**3-Hydroxyadipic acid**

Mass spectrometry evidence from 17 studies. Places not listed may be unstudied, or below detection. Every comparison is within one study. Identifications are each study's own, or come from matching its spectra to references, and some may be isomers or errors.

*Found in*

  blood plasma (Homo sapiens)  5 studies
  blood plasma (Mus musculus)  2 studies
  blood serum (Mus musculus)  2 studies
  edible part (Beta vulgaris)  1 study
  skeletal muscle (Bos taurus)  1 study
  edible part (Glycine max)  1 study
  blood serum (Homo sapiens)  1 study
  blood serum (Homo sapiens with Plasmodium falciparum)  1 study
  feces (Mus musculus)  1 study
  heart (Mus musculus)  1 study
  edible part (Ocimum basilicum)  1 study
  rumen fluid (Ovis aries)  1 study
  edible part (Pyrus communis)  1 study
  hippocampus (Rattus norvegicus)  1 study
  right ventricle (Rattus norvegicus)  1 study
  blood plasma (Rattus norvegicus)  1 study
  edible part (Spinacia oleracea)  1 study

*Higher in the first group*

  serum of male C57BL/6 STAM-model mice at 7 weeks of age | STZ plus high-fat diet (STAM) vs control at 7 weeks of age | 4× (n=5)
  right ventricular free wall of adult male rats | monocrotaline with vehicle vs control | 2.2× (n=10)

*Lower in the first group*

  luminal contents of the cecum of C57BL/6 mice | amoxicillin vs vehicle | 2.6× (n=6)